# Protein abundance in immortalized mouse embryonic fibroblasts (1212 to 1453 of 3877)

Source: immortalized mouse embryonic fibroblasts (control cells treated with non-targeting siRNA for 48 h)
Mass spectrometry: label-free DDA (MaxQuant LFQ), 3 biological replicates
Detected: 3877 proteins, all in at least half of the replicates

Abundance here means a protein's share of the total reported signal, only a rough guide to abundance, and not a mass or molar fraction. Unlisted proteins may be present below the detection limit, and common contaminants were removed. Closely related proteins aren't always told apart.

rank,gene,protein,amount (%)
1212,Znf207,BUB3-interacting and GLEBS motif-containing protein ZNF207,0.011
1213,Agps,"Alkyldihydroxyacetonephosphate synthase, peroxisomal",0.011
1214,Cpne3,Copine-3,0.011
1215,Ppp1cb,Serine/threonine-protein phosphatase PP1-beta catalytic subunit,0.011
1216,Snrpc,U1 small nuclear ribonucleoprotein C,0.011
1217,Ptrh2,"Peptidyl-tRNA hydrolase 2, mitochondrial",0.011
1218,Lims1,LIM and senescent cell antigen-like-containing domain protein 1,0.011
1219,Ripk3,Receptor-interacting serine/threonine-protein kinase 3,0.011
1220,Gtf2f2,General transcription factor IIF subunit 2,0.011
1221,Rfc3,Replication factor C subunit 3,0.011
1222,Ubr2,E3 ubiquitin-protein ligase UBR2,0.011
1223,Cab39,Calcium-binding protein 39,0.011
1224,Pfkm,"ATP-dependent 6-phosphofructokinase, muscle type",0.011
1225,Usp4,Ubiquitin carboxyl-terminal hydrolase 4,0.011
1226,Nrbp1,Nuclear receptor-binding protein,0.011
1227,P4ha2,Prolyl 4-hydroxylase subunit alpha-2,0.011
1228,Apeh,Acylamino-acid-releasing enzyme,0.011
1229,Itga3,Integrin alpha-3,0.011
1230,Pdhb,"Pyruvate dehydrogenase E1 component subunit beta, mitochondrial",0.011
1231,Col5a1,Collagen alpha-1(V) chain,0.011
1232,Ap1b1,AP-1 complex subunit beta-1,0.011
1233,Ap1m1,AP-1 complex subunit mu-1,0.011
1234,Cyc1,"Cytochrome c1, heme protein, mitochondrial",0.011
1235,Xpot,Exportin-T,0.011
1236,Rabgap1,Rab GTPase-activating protein 1,0.011
1237,Diaph1,Protein diaphanous homolog 1,0.011
1238,Ythdf2,YTH domain-containing family protein 2,0.011
1239,Pus7,Pseudouridylate synthase 7 homolog,0.011
1240,Nol6,Nucleolar protein 6,0.011
1241,Arih1,E3 ubiquitin-protein ligase ARIH1,0.011
1242,Acadl,"Long-chain specific acyl-CoA dehydrogenase, mitochondrial",0.011
1243,Aif1l,Allograft inflammatory factor 1-like,0.011
1244,Cfdp1,Craniofacial development protein 1,0.011
1245,Rcn3,Reticulocalbin-3,0.011
1246,Prrc2a,Protein PRRC2A,0.011
1247,Rbm17,Splicing factor 45,0.011
1248,Hmox2,Heme oxygenase 2,0.011
1249,Arf4,ADP-ribosylation factor 4,0.011
1250,Ubqln1,Ubiquilin-1,0.011
1251,Pfkp,"ATP-dependent 6-phosphofructokinase, platelet type",0.011
1252,Pura,Transcriptional activator protein Pur-alpha,0.011
1253,Hdac2,Histone deacetylase 2,0.011
1254,Papss1,Bifunctional 3'-phosphoadenosine 5'-phosphosulfate synthase 1,0.011
1255,Clasp1,CLIP-associating protein 1,0.011
1256,Farp1,"FERM, ARHGEF and pleckstrin domain-containing protein 1",0.011
1257,Prpf4,U4/U6 small nuclear ribonucleoprotein Prp4,0.011
1258,Rela,Transcription factor p65,0.011
1259,Sart1,U4/U6.U5 tri-snRNP-associated protein 1,0.011
1260,Pfdn2,Prefoldin subunit 2,0.011
1261,Map2k2,Dual specificity mitogen-activated protein kinase kinase 2,0.011
1262,Nmt2,Glycylpeptide N-tetradecanoyltransferase 2,0.011
1263,Mbnl1/Mbnl3,Muscleblind-like protein 1,0.011
1264,Ttc1,Tetratricopeptide repeat protein 1,0.011
1265,Phldb2,Pleckstrin homology-like domain family B member 2,0.011
1266,Scyl1,N-terminal kinase-like protein,0.011
1267,Snrpd1,Small nuclear ribonucleoprotein Sm D1,0.011
1268,Rap1b,Ras-related protein Rap-1b,0.011
1269,Gtf2i,General transcription factor II-I,0.011
1270,Dhx36,ATP-dependent DNA/RNA helicase DHX36,0.011
1271,Ik,Protein Red,0.011
1272,Nop14,Nucleolar protein 14,0.011
1273,Sun2,SUN domain-containing protein 2,0.011
1274,Mov10,Putative helicase MOV-10,0.011
1275,Rcn1,Reticulocalbin-1,0.011
1276,Crk,Adapter molecule crk,0.011
1277,Cox6b1,Cytochrome c oxidase subunit 6B1,0.011
1278,Larp7,La-related protein 7,0.011
1279,Pbdc1,Protein PBDC1,0.011
1280,Pdcl3,Phosducin-like protein 3,0.011
1281,Dlat,"Dihydrolipoyllysine-residue acetyltransferase component of pyruvate dehydrogenase complex, mitochondrial",0.011
1282,Eci1,"Enoyl-CoA delta isomerase 1, mitochondrial",0.011
1283,Ly75,Lymphocyte antigen 75,0.011
1284,Afg2a,ATPase family gene 2 protein homolog A,0.011
1285,Cks2,Cyclin-dependent kinases regulatory subunit 2,0.011
1286,Dnttip2,Deoxynucleotidyltransferase terminal-interacting protein 2,0.011
1287,Lrpap1,Alpha-2-macroglobulin receptor-associated protein,0.011
1288,Fads2,Acyl-CoA 6-desaturase,0.011
1289,Wdr3,WD repeat-containing protein 3,0.011
1290,Pdcd6,Programmed cell death protein 6,0.01
1291,Trnt1,"CCA tRNA nucleotidyltransferase 1, mitochondrial",0.01
1292,Ccdc124,Coiled-coil domain-containing protein 124,0.01
1293,Ercc6l,DNA excision repair protein ERCC-6-like,0.01
1294,Ppp5c,Serine/threonine-protein phosphatase 5,0.01
1295,Nup214,Nuclear pore complex protein Nup214,0.01
1296,Cndp2,Cytosolic non-specific dipeptidase,0.01
1297,Ogfr,Opioid growth factor receptor,0.01
1298,Sh3glb1,Endophilin-B1,0.01
1299,Ankfy1,Rabankyrin-5,0.01
1300,Tjp2,Tight junction protein 2,0.01
1301,Hspg2,Basement membrane-specific heparan sulfate proteoglycan core protein,0.01
1302,Uba3,NEDD8-activating enzyme E1 catalytic subunit,0.01
1303,Supt6h,Transcription elongation factor SPT6,0.01
1304,Idh1,Isocitrate dehydrogenase [NADP] cytoplasmic,0.01
1305,Glg1,Golgi apparatus protein 1,0.01
1306,Serf2/Serf1,Small EDRK-rich factor 2,0.01
1307,Gnb1,Guanine nucleotide-binding protein G(I)/G(S)/G(T) subunit beta-1,0.01
1308,Igbp1,Immunoglobulin-binding protein 1,0.01
1309,Emd,Emerin,0.01
1310,Hdgfl2,Hepatoma-derived growth factor-related protein 2,0.01
1311,Hook3,Protein Hook homolog 3,0.01
1312,Pdxdc1,Pyridoxal-dependent decarboxylase domain-containing protein 1,0.01
1313,Trip12,E3 ubiquitin-protein ligase TRIP12,0.01
1314,Tnpo2,Transportin-2,0.01
1315,Cpsf1,Cleavage and polyadenylation specificity factor subunit 1,0.01
1316,Stau1,Double-stranded RNA-binding protein Staufen homolog 1,0.01
1317,Lnpep,Leucyl-cystinyl aminopeptidase,0.01
1318,Lss,Lanosterol synthase,0.01
1319,B2m,Beta-2-microglobulin,0.01
1320,Dcps,m7GpppX diphosphatase,0.01
1321,Ewsr1,RNA-binding protein EWS,0.01
1322,Nat10,RNA cytidine acetyltransferase,0.01
1323,Vamp3,Vesicle-associated membrane protein 3,0.01
1324,Zc3h15,Zinc finger CCCH domain-containing protein 15,0.01
1325,Ppm1g,Protein phosphatase 1G,0.01
1326,Washc4,WASH complex subunit 4,0.01
1327,Ckb,Creatine kinase B-type,0.01
1328,Tomm70,Mitochondrial import receptor subunit TOM70,0.01
1329,Gls,"Glutaminase kidney isoform, mitochondrial",0.01
1330,Ppil1,Peptidyl-prolyl cis-trans isomerase-like 1,0.01
1331,Pgm1,Phosphoglucomutase-1,0.01
1332,Get3,ATPase GET3,0.01
1333,Ube2z,Ubiquitin-conjugating enzyme E2 Z,0.01
1334,Rpp30,Ribonuclease P protein subunit p30,0.01
1335,Cwc15,Spliceosome-associated protein CWC15 homolog,0.01
1336,Kif20a,Kinesin-like protein KIF20A,0.01
1337,Dusp3,Dual specificity protein phosphatase 3,0.01
1338,Ccdc47,PAT complex subunit CCDC47,0.0099
1339,Atp6v0d1,V-type proton ATPase subunit d 1,0.0099
1340,Pttg1ip,Pituitary tumor-transforming gene 1 protein-interacting protein,0.0099
1341,Trip13,Pachytene checkpoint protein 2 homolog,0.0099
1342,Triobp,TRIO and F-actin-binding protein,0.0099
1343,Lsm12,Protein LSM12,0.0099
1344,Nudt9,"ADP-ribose pyrophosphatase, mitochondrial",0.0099
1345,Chchd3,MICOS complex subunit Mic19,0.0098
1346,Atp5pf,"ATP synthase peripheral stalk subunit F6, mitochondrial",0.0098
1347,Ppp4c,Serine/threonine-protein phosphatase 4 catalytic subunit,0.0098
1348,Mpp1,55 kDa erythrocyte membrane protein,0.0098
1349,Ubl4a,Ubiquitin-like protein 4A,0.0098
1350,Dnajb11,DnaJ homolog subfamily B member 11,0.0098
1351,Washc5,WASH complex subunit 5,0.0097
1352,Picalm,Phosphatidylinositol-binding clathrin assembly protein,0.0097
1353,Ehd4,EH domain-containing protein 4,0.0097
1354,Cd2ap,CD2-associated protein,0.0097
1355,Exosc10,Exosome complex component 10,0.0097
1356,Ltn1,E3 ubiquitin-protein ligase listerin,0.0097
1357,Nup54,Nuclear pore complex protein Nup54,0.0096
1358,Srsf9,Serine/arginine-rich splicing factor 9,0.0096
1359,Mtdh,Protein LYRIC,0.0096
1360,Utp4,U3 small nucleolar RNA-associated protein 4 homolog,0.0096
1361,Rbms2,"RNA-binding motif, single-stranded-interacting protein 2",0.0096
1362,Prkaa1,5'-AMP-activated protein kinase catalytic subunit alpha-1,0.0096
1363,Gss,Glutathione synthetase,0.0096
1364,Rab5a,Ras-related protein Rab-5A,0.0096
1365,Son,Protein SON,0.0096
1366,Uchl1,Ubiquitin carboxyl-terminal hydrolase isozyme L1,0.0096
1367,Carhsp1,Calcium-regulated heat stable protein 1,0.0096
1368,Utp15,U3 small nucleolar RNA-associated protein 15 homolog,0.0096
1369,Tbl1x,F-box-like/WD repeat-containing protein TBL1X,0.0095
1370,Rpl37,Large ribosomal subunit protein eL37,0.0095
1371,Smarce1,SWI/SNF-related matrix-associated actin-dependent regulator of chromatin subfamily E member 1,0.0095
1372,Pgrmc1,Membrane-associated progesterone receptor component 1,0.0095
1373,Skic8,Superkiller complex protein 8,0.0095
1374,Hmox1,Heme oxygenase 1,0.0094
1375,Ccdc22,Coiled-coil domain-containing protein 22,0.0094
1376,Srp54,Signal recognition particle subunit SRP54,0.0094
1377,Smap,Small acidic protein,0.0094
1378,Ass1,Argininosuccinate synthase,0.0094
1379,Vapb,Vesicle-associated membrane protein-associated protein B,0.0094
1380,Spr,Sepiapterin reductase,0.0093
1381,Wdr75,WD repeat-containing protein 75,0.0093
1382,Heatr3,HEAT repeat-containing protein 3,0.0093
1383,Fhl2,Four and a half LIM domains protein 2,0.0093
1384,Nup37,Nucleoporin Nup37,0.0093
1385,Wdr18,WD repeat-containing protein 18,0.0093
1386,Ssr4,Translocon-associated protein subunit delta,0.0092
1387,Ftsj3,pre-rRNA 2'-O-ribose RNA methyltransferase FTSJ3,0.0092
1388,Capg,Macrophage-capping protein,0.0092
1389,Dlst,"Dihydrolipoyllysine-residue succinyltransferase component of 2-oxoglutarate dehydrogenase complex, mitochondrial",0.0092
1390,Cpne1,Copine-1,0.0092
1391,Strn,Striatin,0.0092
1392,Kif2a,Kinesin-like protein KIF2A,0.0092
1393,Ppp1r11,E3 ubiquitin-protein ligase PPP1R11,0.0092
1394,Ube2o,(E3-independent) E2 ubiquitin-conjugating enzyme UBE2O,0.0092
1395,Nucb1,Nucleobindin-1,0.0092
1396,Sacm1l,Phosphatidylinositol-3-phosphatase SAC1,0.0091
1397,Aprt,Adenine phosphoribosyltransferase,0.0091
1398,Sumo1,Small ubiquitin-related modifier 1,0.0091
1399,Cebpz,CCAAT/enhancer-binding protein zeta,0.0091
1400,Lrrc47,Leucine-rich repeat-containing protein 47,0.0091
1401,Sub1,Activated RNA polymerase II transcriptional coactivator p15,0.0091
1402,Specc1l,Cytospin-A,0.0091
1403,Mydgf,Myeloid-derived growth factor,0.0091
1404,Mms19,MMS19 nucleotide excision repair protein homolog,0.0091
1405,Sdhb,"Succinate dehydrogenase [ubiquinone] iron-sulfur subunit, mitochondrial",0.0091
1406,Lman1,Protein ERGIC-53,0.0091
1407,Nt5c2,Cytosolic purine 5'-nucleotidase,0.009
1408,Fam50a,Protein FAM50A,0.009
1409,Psme4,Proteasome activator complex subunit 4,0.009
1410,Atp6v1b2,"V-type proton ATPase subunit B, brain isoform",0.009
1411,Nhp2,H/ACA ribonucleoprotein complex subunit 2,0.0089
1412,Tm9sf3,Transmembrane 9 superfamily member 3,0.0089
1413,Ipo11,Importin-11,0.0089
1414,Vamp8,Vesicle-associated membrane protein 8,0.0089
1415,Ncaph,Condensin complex subunit 2,0.0089
1416,Impdh1,Inosine-5'-monophosphate dehydrogenase 1,0.0089
1417,Chd1,Chromodomain-helicase-DNA-binding protein 1,0.0089
1418,Cul5,Cullin-5,0.0088
1419,Prim1,DNA primase small subunit,0.0088
1420,Sart3,"Spliceosome associated factor 3, U4/U6 recycling protein",0.0088
1421,Gtpbp1,GTP-binding protein 1,0.0088
1422,Stk3,Serine/threonine-protein kinase 3,0.0088
1423,Cyrib,CYFIP-related Rac1 interactor B,0.0088
1424,Anapc1,Anaphase-promoting complex subunit 1,0.0087
1425,Snrpf,Small nuclear ribonucleoprotein F,0.0087
1426,Sar1b,Small COPII coat GTPase SAR1B,0.0087
1427,Snap23,Synaptosomal-associated protein 23,0.0087
1428,Tns3,Tensin-3,0.0087
1429,Mob1a/Mob1b,MOB kinase activator 1A,0.0087
1430,Elac2,Zinc phosphodiesterase ELAC protein 2,0.0086
1431,Nifk,MKI67 FHA domain-interacting nucleolar phosphoprotein,0.0086
1432,Acaa1a/Acaa1b,"3-ketoacyl-CoA thiolase A, peroxisomal",0.0086
1433,Ube2m,NEDD8-conjugating enzyme Ubc12,0.0086
1434,Rab18,Ras-related protein Rab-18,0.0086
1435,Cotl1,Coactosin-like protein,0.0086
1436,Stx12,Syntaxin-12,0.0086
1437,Ago2,Protein argonaute-2,0.0086
1438,Naxe,NAD(P)H-hydrate epimerase,0.0085
1439,Ppp1r8,Nuclear inhibitor of protein phosphatase 1,0.0085
1440,Cisd1,CDGSH iron-sulfur domain-containing protein 1,0.0085
1441,Scd2/Scd3/Scd4,Stearoyl-CoA desaturase 2,0.0085
1442,Gtf2f1,General transcription factor IIF subunit 1,0.0085
1443,Hk2,Hexokinase-2,0.0085
1444,Atp6v1h,V-type proton ATPase subunit H,0.0085
1445,Uqcrb,Cytochrome b-c1 complex subunit 7,0.0085
1446,Utp14a,U3 small nucleolar RNA-associated protein 14 homolog A,0.0085
1447,Rab3gap1,Rab3 GTPase-activating protein catalytic subunit,0.0085
1448,Nufip2,FMR1-interacting protein NUFIP2,0.0084
1449,Usp39,Ubiquitin carboxyl-terminal hydrolase 39,0.0084
1450,Eif2b2,Translation initiation factor eIF2B subunit beta,0.0084
1451,Ppp1r18,Phostensin,0.0084
1452,Ddx20,Probable ATP-dependent RNA helicase DDX20,0.0084
1453,M6pr,Cation-dependent mannose-6-phosphate receptor,0.0084